gnmt Glycine N-methyltransferase, Danio rerio [Q6P607]

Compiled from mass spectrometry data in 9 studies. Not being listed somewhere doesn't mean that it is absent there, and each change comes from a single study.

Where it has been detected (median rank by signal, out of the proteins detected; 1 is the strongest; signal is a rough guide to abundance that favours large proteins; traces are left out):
- liver | rank 150 of 3000 (2 studies, 130 to 170)
- PAC2 cells | rank 1200 of 6400 (1 study)
- sperm | rank 1300 of 4700 (1 study)
- testis | rank 670 of 1100 (1 study)
- larva | rank 1800 of 6000 (1 study)
- eye | rank 1600 of 2700 (1 study)
- embryo | rank 2900 of 7700 (1 study)
- larval trunk | rank 2600 of 5700 (1 study)
- atrium | rank 2600 of 5300 (1 study)
- ventricle | rank 2600 of 5000 (1 study)